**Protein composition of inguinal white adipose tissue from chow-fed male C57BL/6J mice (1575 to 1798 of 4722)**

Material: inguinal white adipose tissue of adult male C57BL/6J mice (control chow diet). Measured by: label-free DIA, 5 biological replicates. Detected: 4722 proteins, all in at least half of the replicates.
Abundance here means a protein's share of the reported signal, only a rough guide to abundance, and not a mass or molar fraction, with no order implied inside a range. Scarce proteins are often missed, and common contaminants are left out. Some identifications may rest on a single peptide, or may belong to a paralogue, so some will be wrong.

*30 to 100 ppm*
Aamdc
Abca9
Abce1
Abhd11
Acy3
Adrb3
Adss2
Afdn
Agpat1
Aifm2
Akap12
Akr1e2
Aldh3a2
Aldh4a1
Aldh5a1
Alg5
Apeh
Api5
Arhgap17
Armc1
Asrgl1
Atad3a
Atp6v0a1
Bag6
Bst1
Btf3l4
Cad
Casp3
Casp6
Casp8
Ccar2
Cd82
Cdc5l
Cdh5
Cenpv
Chchd2
Chchd4
Chd4
Cisd2
Col6a6
Commd3
Cops3
Cops5
Coq8a
Coro1c
Cpsf3
Cpsf6
Cpt1a
Crk
Cryab
Cryl1
Cttn
Cul5
Cutc
Ddah1
Ddx46
Dhrs4
Dhrs7
Dlgap4
Dnaja1
Dnajc9
Dock11
Dpp7
Dync1li2
Dynlrb1
Echdc2
Ecscr
Eef1a2
Eif3g
Eif4g2
Emd
Enpp4
Entpd5
Eprs1
Eps15l1
Ero1a
Evl
Ezr
Fis1
Flii
Ghitm
Gnao1
Gnpda1
Gphn
Herc4
Hmox2
Hsph1
Icam2
Idh3g
Idi1
Iigp1
Ikzf1
Inpp5d
Ipo5
Ipo9
Irgm1
Isca2
Ist1
Klc1
Kpna3
Ktn1
Lactb2
Lancl1
Lgals3bp
Lgmn
Lima1
Lpin1
Lrpprc
Macroh2a2
Mical1
Mob2
Mogs
Mpc2
Mpi
Mtatp8
Myh10
Myl3
Myom1
Naalad2
Nckap1
Ndrg3
Ndufa3
Ndufb9
Nexn
Niban1
Nit1
Nln
Ogfr
Ogt
Opa1
Osbpl9
Ig kappa chain V-V region HP R16.7 (P01644)
Pbdc1
Pdcd4
Pex19
Pfas
Pglyrp2
Phkb
Phyhd1
Pigk
Pitrm1
Plaa
Plcg2
Plscr3
Pltp
Pmpcb
Podn
Ppcs
Ppl
Ppme1
Ppp1cb
Ppp3r1
Ppp4c
Prkcd
Prune1
Psmc6
Ptbp3
Ptgr3
Ptpn11
Pttg1ip
Qars1
Rab32
Rab9a
Rabif
Rigi
Rnps1
Rock1
Rp2
Rpl3
Rprd1b
Rps23
Rps24
Rras2
Rtn3
Rwdd1
Sae1
Sart3
Scamp4
Sirt2
Slc1a3
Slc25a24
Slc43a1
Slc44a1
Smap2
Smc3
Smu1
Sntb2
Snx1
Snx27
Spcs2
Spta1
Srp68
Srsf2
Srsf9
Sts
Stxbp2
Stxbp3
Suox
Supt5h
Susd2
Syap1
Tcof1
Tex264
Thop1
Timm44
Tmem123
Tmem254
Tmem65
Tmlhe
Tnc
Tomm70
Trnt1
Ttll12
Twf2
Txnrd2
Ube3a
Uck1
Umps
Usp7
Vac14
Vav1
Vps4b
Xpo1
Zbtb8os